== Cer 18:0;O3/26:1 ==

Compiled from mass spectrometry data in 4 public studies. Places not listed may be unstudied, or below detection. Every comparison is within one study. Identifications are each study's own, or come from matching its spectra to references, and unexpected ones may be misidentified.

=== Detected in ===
• skeletal muscle (Danio rerio) | 1 study
• MIA PaCa-2 cells (Homo sapiens) | 1 study
• epididymal adipose tissue (Mus musculus) | 1 study
• liver (Mus musculus) | 1 study
• skeletal muscle (Mus musculus) | 1 study